FOLH1B, folate hydrolase (prostate-specific membrane antigen) 1 in Sus scrofa

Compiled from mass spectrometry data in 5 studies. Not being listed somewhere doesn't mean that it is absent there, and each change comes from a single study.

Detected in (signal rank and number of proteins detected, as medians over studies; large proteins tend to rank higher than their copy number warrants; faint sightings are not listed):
  cerebrospinal fluid  no. 500 of 740 (1 study)
  cerebral cortex  no. 1400 of 4600 (1 study)
  caudate nucleus  no. 1500 of 5100 (1 study)
  left ventricle  no. 1600 of 5000 (1 study)
  right ventricle  no. 1800 of 5000 (1 study)
  duodenum  no. 1600 of 3500 (1 study)
  right atrium  no. 1900 of 5200 (1 study)
  left atrium  no. 2000 of 5200 (1 study)
  pituitary gland  no. 3400 of 6400 (1 study)
  pancreas  no. 4100 of 6900 (1 study)